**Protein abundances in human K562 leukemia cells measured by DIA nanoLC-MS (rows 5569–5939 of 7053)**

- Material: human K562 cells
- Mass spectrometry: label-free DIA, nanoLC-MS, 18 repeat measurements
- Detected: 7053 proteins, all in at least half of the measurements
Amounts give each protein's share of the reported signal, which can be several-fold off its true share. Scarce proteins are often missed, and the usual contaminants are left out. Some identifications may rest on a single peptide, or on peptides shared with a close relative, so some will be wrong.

rank	gene name	accession	protein	share (ppm)
5569	SFN	P31947	14-3-3 protein sigma	8.1
5570	CTIF	O43310	CBP80/20-dependent translation initiation factor	8.1
5571	BOLA3	Q53S33	BolA-like protein 3	8.1
5572	DYNLT2B	Q8WW35	Dynein light chain Tctex-type protein 2B	8.1
5573	ZNF280A	P59817	Zinc finger protein 280A	8.1
5574	MORF4L1	Q9UBU8	Mortality factor 4-like protein 1	8.1
5575	ALKBH7	Q9BT30	Alpha-ketoglutarate-dependent dioxygenase alkB homolog 7, mitochondrial	8.1
5576	ARG2	P78540	Arginase-2, mitochondrial	8.1
5577	CDC6	Q99741	Cell division control protein 6 homolog	8.1
5578	NKIRAS2	Q9NYR9	NF-kappa-B inhibitor-interacting Ras-like protein 2	8.1
5579	TARS3	A2RTX5	Threonine--tRNA ligase 2, cytoplasmic	8.1
5580	TMX4	Q9H1E5	Thioredoxin-related transmembrane protein 4	8.1
5581	COX16	Q9P0S2	Cytochrome c oxidase assembly protein COX16 homolog, mitochondrial	8.1
5582	CRPPA	A4D126	D-ribitol-5-phosphate cytidylyltransferase	8.1
5583	WASHC2C	Q9Y4E1	WASH complex subunit 2C	8.1
5584	CEP250	Q9BV73	Centrosome-associated protein CEP250	8.1
5585	STAT6	P42226	Signal transducer and activator of transcription 6	8.1
5586	ZNRF2	Q8NHG8	E3 ubiquitin-protein ligase ZNRF2	8.1
5587	SNAPC5	O75971	snRNA-activating protein complex subunit 5	8.1
5588	EMSY	Q7Z589	BRCA2-interacting transcriptional repressor EMSY	8.1
5589	CAMKK2	Q96RR4	Calcium/calmodulin-dependent protein kinase kinase 2	8
5590	PITX1	P78337	Pituitary homeobox 1	8
5591	RBFA	Q8N0V3	Putative ribosome-binding factor A, mitochondrial	8
5592	RBM4B	Q9BQ04	RNA-binding protein 4B	8
5593	PRSS21	Q9Y6M0	Testisin	8
5594	CUL7	Q14999	Cullin-7	8
5595	TANGO2	Q6ICL3	Transport and Golgi organization protein 2 homolog	8
5596	ANKRD50	Q9ULJ7	Ankyrin repeat domain-containing protein 50	8
5597	FOXO3B	A0A2Z4LIS9	Forkhead box protein O3B	8
5598	SHROOM1	Q2M3G4	Protein Shroom1	8
5599	CDK8	P49336	Cyclin-dependent kinase 8	8
5600	NCALD	P61601	Neurocalcin-delta	8
5601	SLC35A2	P78381	UDP-galactose translocator	8
5602	PCCA	P05165	Propionyl-CoA carboxylase alpha chain, mitochondrial	8
5603	PRELID3B	Q9Y3B1	PRELI domain containing protein 3B	8
5604	FADD	Q13158	FAS-associated death domain protein	8
5605	WDR7	Q9Y4E6	WD repeat-containing protein 7	8
5606	VANGL1	Q8TAA9	Vang-like protein 1	8
5607	PCGF1	Q9BSM1	Polycomb group RING finger protein 1	8
5608	CDC42BPB	Q9Y5S2	Serine/threonine-protein kinase MRCK beta	8
5609	UPRT	Q96BW1	Uracil phosphoribosyltransferase homolog	8
5610	SELENOF	O60613	Selenoprotein F	8
5611	C4orf33	Q8N1A6	UPF0462 protein C4orf33	8
5612	KLHDC3	Q9BQ90	Kelch domain-containing protein 3	7.9
5613	SERPINB7	O75635	Serpin B7	7.9
5614	TMEM168	Q9H0V1	Transmembrane protein 168	7.9
5615	PJA2	O43164	E3 ubiquitin-protein ligase Praja-2	7.9
5616	MAN2C1	Q9NTJ4	Alpha-mannosidase 2C1	7.9
5617	PRR11	Q96HE9	Proline-rich protein 11	7.9
5618	GK	P32189	Glycerol kinase	7.9
5619	STRADA	Q7RTN6	STE20-related kinase adapter protein alpha	7.9
5620	SPRED2	Q7Z698	Sprouty-related, EVH1 domain-containing protein 2	7.9
5621	TRIM38	O00635	E3 ubiquitin-protein ligase TRIM38	7.9
5622	B3GAT3	O94766	Galactosylgalactosylxylosylprotein 3-beta-glucuronosyltransferase 3	7.9
5623	THEMIS2	Q5TEJ8	Protein THEMIS2	7.9
5624	NEURL4	Q96JN8	Neuralized-like protein 4	7.9
5625	ARNT	P27540	Aryl hydrocarbon receptor nuclear translocator	7.9
5626	CP	P00450	Ceruloplasmin	7.9
5627	GPR89A/GPR89B	B7ZAQ6	Golgi pH regulator A	7.9
5628	LCMT2	O60294	tRNA wybutosine-synthesizing protein 4	7.9
5629	RALGAPA1	Q6GYQ0	Ral GTPase-activating protein subunit alpha-1	7.9
5630	C2orf76	Q3KRA6	UPF0538 protein C2orf76	7.9
5631	FCHO2	Q0JRZ9	F-BAR domain only protein 2	7.9
5632	SPG11	Q96JI7	Spatacsin	7.8
5633	REXO1	Q8N1G1	RNA exonuclease 1 homolog	7.8
5634	MED9	Q9NWA0	Mediator of RNA polymerase II transcription subunit 9	7.8
5635	LRRC8A	Q8IWT6	Volume-regulated anion channel subunit LRRC8A	7.8
5636	CCDC91	Q7Z6B0	Coiled-coil domain-containing protein 91	7.8
5637	CDK10	Q15131	Cyclin-dependent kinase 10	7.8
5638	E2F6	O75461	Transcription factor E2F6	7.8
5639	DNAJB12	Q9NXW2	DnaJ homolog subfamily B member 12	7.8
5640	PFKFB3	Q16875	6-phosphofructo-2-kinase/fructose-2,6-bisphosphatase 3	7.8
5641	IQCB1	Q15051	IQ calmodulin-binding motif-containing protein 1	7.8
5642	DBF4	Q9UBU7	Protein DBF4 homolog A	7.8
5643	PHKA1	P46020	Phosphorylase b kinase regulatory subunit alpha, skeletal muscle isoform	7.8
5644	TEC	P42680	Tyrosine-protein kinase Tec	7.8
5645	C2orf88	Q9BSF0	Small membrane A-kinase anchor protein	7.8
5646	SRF	P11831	Serum response factor	7.8
5647	CCDC85B	Q15834	Coiled-coil domain-containing protein 85B	7.8
5648	PIM1	P11309	Serine/threonine-protein kinase pim-1	7.8
5649	MARCHF7	Q9H992	E3 ubiquitin-protein ligase MARCHF7	7.8
5650	NATD1	Q8N6N6	Protein NATD1	7.8
5651	ANKRD49	Q8WVL7	Ankyrin repeat domain-containing protein 49	7.8
5652	ODR4	Q5SWX8	Protein odr-4 homolog	7.7
5653	SPIRE1	Q08AE8	Protein spire homolog 1	7.7
5654	LPIN2	Q92539	Phosphatidate phosphatase LPIN2	7.7
5655	PNMA8A	Q86V59	Paraneoplastic antigen-like protein 8A	7.7
5656	PDZD11	Q5EBL8	PDZ domain-containing protein 11	7.7
5657	ZNF655	Q8N720	Zinc finger protein 655	7.7
5658	DHRS7B	Q6IAN0	Dehydrogenase/reductase SDR family member 7B	7.7
5659	TBC1D7	Q9P0N9	TBC1 domain family member 7	7.7
5660	CA1	P00915	Carbonic anhydrase 1	7.7
5661	GM2A	P17900	Ganglioside GM2 activator	7.7
5662	TESC	Q96BS2	Calcineurin B homologous protein 3	7.7
5663	PIGU	Q9H490	GPI-anchor transamidase component PIGU	7.7
5664	DCAF4L2	Q8NA75	DDB1- and CUL4-associated factor 4-like protein 2	7.7
5665	LRRC58	Q96CX6	Leucine-rich repeat-containing protein 58	7.7
5666	MICOS13	Q5XKP0	MICOS complex subunit MIC13	7.7
5667	PACSIN3	Q9UKS6	Protein kinase C and casein kinase substrate in neurons protein 3	7.6
5668	RRAS	P10301	Ras-related protein R-Ras	7.6
5669	DYNLT3	P51808	Dynein light chain Tctex-type 3	7.6
5670	ICA1	Q05084	Islet cell autoantigen 1	7.6
5671	STK11	Q15831	Serine/threonine-protein kinase STK11	7.6
5672	MAN1A2	O60476	Mannosyl-oligosaccharide 1,2-alpha-mannosidase IB	7.6
5673	SETX	Q7Z333	Probable helicase senataxin	7.6
5674	DOCK9	Q9BZ29	Dedicator of cytokinesis protein 9	7.6
5675	MAP2K3	P46734	Dual specificity mitogen-activated protein kinase kinase 3	7.6
5676	CEP55	Q53EZ4	Centrosomal protein of 55 kDa	7.6
5677	QSOX1	O00391	Sulfhydryl oxidase 1	7.6
5678	ERCC6	Q03468	DNA excision repair protein ERCC-6	7.6
5679	CYREN	Q9BWK5	Cell cycle regulator of non-homologous end joining	7.6
5680	SEMA4B	Q9NPR2	Semaphorin-4B	7.6
5681	IFT172	Q9UG01	Intraflagellar transport protein 172 homolog	7.6
5682	METTL26	Q96S19	Methyltransferase-like 26	7.6
5683	GALNT1	Q10472	Polypeptide N-acetylgalactosaminyltransferase 1	7.6
5684	CCDC14	Q49A88	Coiled-coil domain-containing protein 14	7.6
5685	RLF	Q13129	Zinc finger protein Rlf	7.6
5686	ADPGK	Q9BRR6	ADP-dependent glucokinase	7.6
5687	PAN2	Q504Q3	PAN2-PAN3 deadenylation complex catalytic subunit PAN2	7.6
5688	HHEX	Q03014	Hematopoietically-expressed homeobox protein HHEX	7.6
5689	MUL1	Q969V5	Mitochondrial ubiquitin ligase activator of NFKB 1	7.6
5690	ATN1	P54259	Atrophin-1	7.6
5691	EMC3	Q9P0I2	ER membrane protein complex subunit 3	7.6
5692	C15orf39	Q6ZRI6	Uncharacterized protein C15orf39	7.5
5693	TRAPPC2/TRAPPC2B	P0DI81	Trafficking protein particle complex subunit 2	7.5
5694	SLC25A46	Q96AG3	Mitochondrial outer membrane protein SLC25A46	7.5
5695	ZBTB11	O95625	Zinc finger and BTB domain-containing protein 11	7.5
5696	TMEM214	Q6NUQ4	Transmembrane protein 214	7.5
5697	VMA12	Q8N511	Vacuolar ATPase assembly protein VMA12	7.5
5698	PRDM2	Q13029	PR domain zinc finger protein 2	7.5
5699	C3orf33	Q6P1S2	Protein C3orf33	7.5
5700	KLHL12	Q53G59	Kelch-like protein 12	7.5
5701	SPTY2D1	Q68D10	Protein SPT2 homolog	7.5
5702	CDKN2C	P42773	Cyclin-dependent kinase 4 inhibitor C	7.5
5703	SIAH2	O43255	E3 ubiquitin-protein ligase SIAH2	7.5
5704	ZNHIT3	Q15649	Zinc finger HIT domain-containing protein 3	7.5
5705	RAPGEF1	Q13905	Rap guanine nucleotide exchange factor 1	7.5
5706	TRMT61B	Q9BVS5	tRNA (adenine(58)-N(1))-methyltransferase, mitochondrial	7.5
5707	MT-ND1	P03886	NADH-ubiquinone oxidoreductase chain 1	7.5
5708	NPL	Q9BXD5	N-acetylneuraminate lyase	7.4
5709	LDLR	P01130	Low-density lipoprotein receptor	7.4
5710	NFKBIA	P25963	NF-kappa-B inhibitor alpha	7.4
5711	JCHAIN	P01591	Immunoglobulin J chain	7.4
5712	PCYOX1L	Q8NBM8	Prenylcysteine oxidase 1-like	7.4
5713	TGFBR1	P36897	TGF-beta receptor type-1	7.4
5714	CEP192	Q8TEP8	Centrosomal protein of 192 kDa	7.4
5715	LYL1	P12980	Protein lyl-1	7.4
5716	DNAH11	Q96DT5	Dynein axonemal heavy chain 11	7.4
5717	BPHL	Q86WA6	Serine hydrolase BPHL	7.4
5718	CEBPZOS	A8MTT3	Protein CEBPZOS	7.4
5719	ADAM10	O14672	Disintegrin and metalloproteinase domain-containing protein 10	7.4
5720	PIAS4	Q8N2W9	E3 SUMO-protein ligase PIAS4	7.4
5721	PPCDC	Q96CD2	Phosphopantothenoylcysteine decarboxylase	7.3
5722	CARD6	Q9BX69	Caspase recruitment domain-containing protein 6	7.3
5723	SENP5	Q96HI0	Sentrin-specific protease 5	7.3
5724	YY1AP1	Q9H869	YY1-associated protein 1	7.3
5725	LPCAT1	Q8NF37	Lysophosphatidylcholine acyltransferase 1	7.3
5726	MBLAC2	Q68D91	Acyl-coenzyme A thioesterase MBLAC2	7.3
5727	CPEB4	Q17RY0	Cytoplasmic polyadenylation element-binding protein 4	7.3
5728	COMMD6	Q7Z4G1	COMM domain-containing protein 6	7.3
5729	METTL17	Q9H7H0	Ribosome assembly protein METTL17, mitochondrial	7.3
5730	GPN2	Q9H9Y4	GPN-loop GTPase 2	7.3
5731	GTPBP6	O43824	Putative GTP-binding protein 6	7.3
5732	MTNAP1	Q9BSJ5	Mitochondrial nucleoid-associated protein 1	7.3
5733	CXXC5	Q7LFL8	CXXC-type zinc finger protein 5	7.3
5734	MELK	Q14680	Maternal embryonic leucine zipper kinase	7.3
5735	FAM241A	Q8N8J7	Uncharacterized protein FAM241A	7.3
5736	SPECC1L	Q69YQ0	Cytospin-A	7.3
5737	SYNJ2	O15056	Synaptojanin-2	7.3
5738	SCAMP2	O15127	Secretory carrier-associated membrane protein 2	7.3
5739	CEP57	Q86XR8	Centrosomal protein of 57 kDa	7.3
5740	ABITRAM	Q9NX38	Protein Abitram	7.3
5741	KDM5A	P29375	Lysine-specific demethylase 5A	7.3
5742	FEM1A	Q9BSK4	Protein fem-1 homolog A	7.3
5743	AEBP2	Q6ZN18	Zinc finger protein AEBP2	7.2
5744	SNX30	Q5VWJ9	Sorting nexin-30	7.2
5745	LRCH1	Q9Y2L9	Leucine-rich repeat and calponin homology domain-containing protein 1	7.2
5746	UBE2H	P62256	Ubiquitin-conjugating enzyme E2 H	7.2
5747	RPP21	Q9H633	Ribonuclease P protein subunit p21	7.2
5748	TLCD4	Q96MV1	TLC domain-containing protein 4	7.2
5749	KBTBD2	Q8IY47	Kelch repeat and BTB domain-containing protein 2	7.2
5750	NDUFB11	Q9NX14	NADH dehydrogenase [ubiquinone] 1 beta subcomplex subunit 11, mitochondrial	7.2
5751	GOLGA1	Q92805	Golgin subfamily A member 1	7.1
5752	CYB5R2	Q6BCY4	NADH-cytochrome b5 reductase 2	7.1
5753	FEZ2	Q9UHY8	Fasciculation and elongation protein zeta-2	7.1
5754	TOR1AIP2	Q8NFQ8	Torsin-1A-interacting protein 2	7.1
5755	BMI1	P35226	Polycomb complex protein BMI-1	7.1
5756	KIAA1191	Q96A73	Putative monooxygenase p33MONOX	7.1
5757	MGAT1	P26572	Alpha-1,3-mannosyl-glycoprotein 2-beta-N-acetylglucosaminyltransferase	7.1
5758	SCNM1	Q9BWG6	Sodium channel modifier 1	7.1
5759	ZFYVE21	Q9BQ24	Zinc finger FYVE domain-containing protein 21	7.1
5760	PRDM10	Q9NQV6	PR domain zinc finger protein 10	7.1
5761	ACAD8	Q9UKU7	Isobutyryl-CoA dehydrogenase, mitochondrial	7.1
5762	PASK	Q96RG2	PAS domain-containing serine/threonine-protein kinase	7.1
5763	HEATR5A	Q86XA9	HEAT repeat-containing protein 5A	7.1
5764	MRPL51	Q4U2R6	Large ribosomal subunit protein mL51	7.1
5765	HIGD1A	Q9Y241	HIG1 domain family member 1A, mitochondrial	7.1
5766	OPTN	Q96CV9	Optineurin	7.1
5767	TATDN3	Q17R31	Deoxyribonuclease TATDN3	7.1
5768	DFFB	O76075	DNA fragmentation factor subunit beta	7.1
5769	PPIP5K1	Q6PFW1	Inositol hexakisphosphate and diphosphoinositol-pentakisphosphate kinase 1	7.1
5770	AMOTL1	Q8IY63	Angiomotin-like protein 1	7.1
5771	ARID4A	P29374	AT-rich interactive domain-containing protein 4A	7.1
5772	OS9	Q13438	Protein OS-9	7
5773	NADSYN1	Q6IA69	Glutamine-dependent NAD(+) synthetase	7
5774	NR3C1	P04150	Glucocorticoid receptor	7
5775	USE1	Q9NZ43	Vesicle transport protein USE1	7
5776	AKAP11	Q9UKA4	A-kinase anchor protein 11	7
5777	WDSUB1	Q8N9V3	WD repeat, SAM and U-box domain-containing protein 1	7
5778	ATXN7L3	Q14CW9	Ataxin-7-like protein 3	7
5779	ZFPM2	Q8WW38	Zinc finger protein ZFPM2	7
5780	CLEC16A	Q2KHT3	Protein CLEC16A	7
5781	RELCH	Q9P260	RAB11-binding protein RELCH	7
5782	C6orf47	O95873	Uncharacterized protein C6orf47	7
5783	MAU2	Q9Y6X3	MAU2 chromatid cohesion factor homolog	7
5784	ZSWIM8	A7E2V4	Zinc finger SWIM domain-containing protein 8	7
5785	CAV2	P51636	Caveolin-2	7
5786	C7orf25	Q9BPX7	UPF0415 protein C7orf25	7
5787	PPP1R14B	Q96C90	Protein phosphatase 1 regulatory subunit 14B	7
5788	EHBP1	Q8NDI1	EH domain-binding protein 1	7
5789	ZNF195	O14628	Zinc finger protein 195	7
5790	FBXO11	Q86XK2	F-box only protein 11	7
5791	GPANK1	O95872	G patch domain and ankyrin repeat-containing protein 1	7
5792	TADA2A	O75478	Transcriptional adapter 2-alpha	6.9
5793	INO80	Q9ULG1	Chromatin-remodeling ATPase INO80	6.9
5794	SCAI	Q8N9R8	Protein SCAI	6.9
5795	MED31	Q9Y3C7	Mediator of RNA polymerase II transcription subunit 31	6.9
5796	TRMT61A	Q96FX7	tRNA (adenine(58)-N(1))-methyltransferase catalytic subunit TRMT61A	6.9
5797	TMEM205	Q6UW68	Transmembrane protein 205	6.9
5798	SUPT20H	Q8NEM7	Transcription factor SPT20 homolog	6.9
5799	TRPS1	Q9UHF7	Zinc finger transcription factor Trps1	6.9
5800	APLP2	Q06481	Amyloid beta precursor like protein 2	6.9
5801	LDHAL6A	Q6ZMR3	L-lactate dehydrogenase A-like 6A	6.9
5802	TMPPE	Q6ZT21	Transmembrane protein with metallophosphoesterase domain	6.9
5803	TRAPPC6A	O75865	Trafficking protein particle complex subunit 6A	6.9
5804	GPAA1	O43292	GPI-anchor transamidase component GPAA1	6.9
5805	KYNU	Q16719	Kynureninase	6.9
5806	TMEM181	Q9P2C4	Transmembrane protein 181	6.9
5807	TSPAN14	Q8NG11	Tetraspanin-14	6.9
5808	RTTN	Q86VV8	Rotatin	6.9
5809	DAPK3	O43293	Death-associated protein kinase 3	6.9
5810	WASF1	Q92558	Actin-binding protein WASF1	6.9
5811	TRAF4	Q9BUZ4	TNF receptor-associated factor 4	6.9
5812	SHARPIN	Q9H0F6	Sharpin	6.9
5813	MED29	Q9NX70	Mediator of RNA polymerase II transcription subunit 29	6.9
5814	UBE2J2	Q8N2K1	Ubiquitin-conjugating enzyme E2 J2	6.9
5815	ARL4A	P40617	ADP-ribosylation factor-like protein 4A	6.9
5816	PDCD7	Q8N8D1	Programmed cell death protein 7	6.9
5817	C16orf87	Q6PH81	UPF0547 protein C16orf87	6.8
5818	ZNF277	Q9NRM2	Zinc finger protein 277	6.8
5819	ZNF316	A6NFI3	Zinc finger protein 316	6.8
5820	FBXL6	Q8N531	F-box/LRR-repeat protein 6	6.8
5821	CALCOCO1	Q9P1Z2	Calcium-binding and coiled-coil domain-containing protein 1	6.8
5822	TBC1D14	Q9P2M4	TBC1 domain family member 14	6.8
5823	PIK3CA	P42336	Phosphatidylinositol 4,5-bisphosphate 3-kinase catalytic subunit alpha isoform	6.8
5824	MFGE8	Q08431	Lactadherin	6.8
5825	CPA1/CPB1	P15085	Carboxypeptidase A1	6.8
5826	ZNF644	Q9H582	Zinc finger protein 644	6.8
5827	ACVR1	Q04771	Activin receptor type-1	6.8
5828	SPI1	P17947	Transcription factor PU.1	6.8
5829	MRM2	Q9UI43	rRNA methyltransferase 2, mitochondrial	6.8
5830	PIAS1	O75925	E3 SUMO-protein ligase PIAS1	6.8
5831	TBC1D17	Q9HA65	TBC1 domain family member 17	6.8
5832	ACTR3B	Q9P1U1	Actin-related protein 3B	6.8
5833	SLC12A9	Q9BXP2	Solute carrier family 12 member 9	6.8
5834	DAGLB	Q8NCG7	Diacylglycerol lipase-beta	6.7
5835	DXO	O77932	Decapping and exoribonuclease protein	6.7
5836	CFAP36	Q96G28	Cilia- and flagella-associated protein 36	6.7
5837	JRK	O75564	Jerky protein homolog	6.7
5838	ASXL1	Q8IXJ9	Polycomb group protein ASXL1	6.7
5839	FOSL1	P15407	Fos-related antigen 1	6.7
5840	CCND3	P30281	G1/S-specific cyclin-D3	6.7
5841	GARRE1	O15063	Granule associated Rac and RHOG effector protein 1	6.7
5842	DUSP11	O75319	RNA/RNP complex-1-interacting phosphatase	6.7
5843	AP4E1	Q9UPM8	AP-4 complex subunit epsilon-1	6.7
5844	FBH1	Q8NFZ0	F-box DNA helicase 1	6.7
5845	KDM6A	O15550	Lysine-specific demethylase 6A	6.7
5846	DMAC2L	Q99766	ATP synthase subunit s, mitochondrial	6.7
5847	CEP72	Q9P209	Centrosomal protein of 72 kDa	6.7
5848	RMI1	Q9H9A7	RecQ-mediated genome instability protein 1	6.7
5849	PICK1	Q9NRD5	PRKCA-binding protein	6.7
5850	AMFR	Q9UKV5	E3 ubiquitin-protein ligase AMFR	6.7
5851	SORBS1	Q9BX66	Sorbin and SH3 domain-containing protein 1	6.7
5852	OGFOD2	Q6N063	2-oxoglutarate and iron-dependent oxygenase domain-containing protein 2	6.7
5853	MIIP	Q5JXC2	Migration and invasion-inhibitory protein	6.7
5854	ZZEF1	O43149	Zinc finger ZZ-type and EF-hand domain-containing protein 1	6.7
5855	LZTS2	Q9BRK4	Leucine zipper putative tumor suppressor 2	6.7
5856	SECISBP2	Q96T21	Selenocysteine insertion sequence-binding protein 2	6.7
5857	GGNBP2	Q9H3C7	Gametogenetin-binding protein 2	6.7
5858	TAB3	Q8N5C8	TGF-beta-activated kinase 1 and MAP3K7-binding protein 3	6.7
5859	ERGIC3	Q9Y282	Endoplasmic reticulum-Golgi intermediate compartment protein 3	6.6
5860	CCDC8	Q9H0W5	Coiled-coil domain-containing protein 8	6.6
5861	KDSR	Q06136	3-ketodihydrosphingosine reductase	6.6
5862	ERMAP	Q96PL5	Erythroid membrane-associated protein	6.6
5863	PTAR1	Q7Z6K3	Protein prenyltransferase alpha subunit repeat-containing protein 1	6.6
5864	CEP41	Q9BYV8	Centrosomal protein of 41 kDa	6.6
5865	FANCA	O15360	Fanconi anemia group A protein	6.6
5866	NHEJ1	Q9H9Q4	Non-homologous end-joining factor 1	6.6
5867	NDEL1	Q9GZM8	Nuclear distribution protein nudE-like 1	6.6
5868	IFT56	A0AVF1	Intraflagellar transport protein 56	6.6
5869	MTG1	Q9BT17	Mitochondrial ribosome-associated GTPase 1	6.6
5870	STX17	P56962	Syntaxin-17	6.6
5871	CHD9	Q3L8U1	Chromodomain-helicase-DNA-binding protein 9	6.5
5872	CEP97	Q8IW35	Centrosomal protein of 97 kDa	6.5
5873	COX11	Q9Y6N1	Cytochrome c oxidase assembly protein COX11, mitochondrial	6.5
5874	MIA2	Q96PC5	Melanoma inhibitory activity protein 2	6.5
5875	FAM204A	Q9H8W3	Protein FAM204A	6.5
5876	IFT20	Q8IY31	Intraflagellar transport protein 20 homolog	6.5
5877	MAPKAPK5	Q8IW41	MAP kinase-activated protein kinase 5	6.5
5878	PCGF3	Q3KNV8	Polycomb group RING finger protein 3	6.5
5879	COCH	O43405	Cochlin	6.5
5880	ANKRD54	Q6NXT1	Ankyrin repeat domain-containing protein 54	6.5
5881	PPFIA3	O75145	Liprin-alpha-3	6.5
5882	RIC8B	Q9NVN3	Chaperone Ric-8B	6.5
5883	METTL8	Q9H825	tRNA N(3)-cytidine methyltransferase METTL8, mitochondrial	6.5
5884	CTNNBIP1	Q9NSA3	Beta-catenin-interacting protein 1	6.5
5885	SKAP2	O75563	Src kinase-associated phosphoprotein 2	6.5
5886	ZNF444	Q8N0Y2	Zinc finger protein 444	6.5
5887	FAM83H	Q6ZRV2	Protein FAM83H	6.5
5888	KIFC3	Q9BVG8	Kinesin-like protein KIFC3	6.5
5889	ZSCAN25	Q6NSZ9	Zinc finger and SCAN domain-containing protein 25	6.5
5890	P4HA2	O15460	Prolyl 4-hydroxylase subunit alpha-2	6.5
5891	SYNJ1	O43426	Synaptojanin-1	6.5
5892	FBXO46	Q6PJ61	F-box only protein 46	6.5
5893	UBXN10	Q96LJ8	UBX domain-containing protein 10	6.5
5894	OGG1	O15527	N-glycosylase/DNA lyase	6.5
5895	PFDN4	Q9NQP4	Prefoldin subunit 4	6.4
5896	ENOSF1	Q7L5Y1	Mitochondrial enolase superfamily member 1	6.4
5897	CCNT2	O60583	Cyclin-T2	6.4
5898	MARF1	Q9Y4F3	Meiosis regulator and mRNA stability factor 1	6.4
5899	NACC2	Q96BF6	Nucleus accumbens-associated protein 2	6.4
5900	ORC1	Q13415	Origin recognition complex subunit 1	6.4
5901	MDK	P21741	Midkine	6.4
5902	NFATC1	O95644	Nuclear factor of activated T-cells, cytoplasmic 1	6.4
5903	MTIF3	Q9H2K0	Translation initiation factor IF-3, mitochondrial	6.4
5904	PDZD8	Q8NEN9	PDZ domain-containing protein 8	6.4
5905	SLC30A6	Q6NXT4	Zinc transporter 6	6.4
5906	PABIR1	Q96E09	PPP2R1A-PPP2R2A-interacting phosphatase regulator 1	6.4
5907	N4BP2	Q86UW6	NEDD4-binding protein 2	6.4
5908	ZBTB2	Q8N680	Zinc finger and BTB domain-containing protein 2	6.4
5909	NRDE2	Q9H7Z3	Nuclear exosome regulator NRDE2	6.4
5910	ELOVL1	Q9BW60	Very long chain fatty acid elongase 1	6.4
5911	BRPF3	Q9ULD4	Bromodomain and PHD finger-containing protein 3	6.4
5912	LMBRD2	Q68DH5	G-protein coupled receptor-associated protein LMBRD2	6.3
5913	GOLM2	Q6P4E1	Protein GOLM2	6.3
5914	NTHL1	P78549	Endonuclease III-like protein 1	6.3
5915	BARD1	Q99728	BRCA1-associated RING domain protein 1	6.3
5916	CASS4	Q9NQ75	Cas scaffolding protein family member 4	6.3
5917	KDM4A	O75164	Lysine-specific demethylase 4A	6.3
5918	FIZ1	Q96SL8	Flt3-interacting zinc finger protein 1	6.3
5919	FBXO38	Q6PIJ6	F-box only protein 38	6.3
5920	TMEM219	Q86XT9	Insulin-like growth factor-binding protein 3 receptor	6.3
5921	KLF16	Q9BXK1	Krueppel-like factor 16	6.3
5922	PLBD1	Q6P4A8	Phospholipase B-like 1	6.3
5923	DENND10	Q8TCE6	DENN domain-containing protein 10	6.3
5924	RBM47	A0AV96	RNA-binding protein 47	6.3
5925	TFDP2	Q14188	Transcription factor Dp-2	6.3
5926	SNX33	Q8WV41	Sorting nexin-33	6.3
5927	FANCL	Q9NW38	E3 ubiquitin-protein ligase FANCL	6.2
5928	BDH2	Q9BUT1	Dehydrogenase/reductase SDR family member 6	6.2
5929	PHF21A	Q96BD5	PHD finger protein 21A	6.2
5930	RPP14	O95059	Ribonuclease P protein subunit p14	6.2
5931	PLCL1	Q15111	Inactive phospholipase C-like protein 1	6.2
5932	TTL	Q8NG68	Tubulin--tyrosine ligase	6.2
5933	TMEM161A	Q9NX61	Transmembrane protein 161A	6.2
5934	PGS1	Q32NB8	CDP-diacylglycerol--glycerol-3-phosphate 3-phosphatidyltransferase, mitochondrial	6.2
5935	LRRC14	Q15048	Leucine-rich repeat-containing protein 14	6.2
5936	NEU3	Q9UQ49	Sialidase-3	6.2
5937	PRKX	P51817	cAMP-dependent protein kinase catalytic subunit PRKX	6.2
5938	THEM6	Q8WUY1	Protein THEM6	6.2
5939	HPS6	Q86YV9	BLOC-2 complex member HPS6	6.1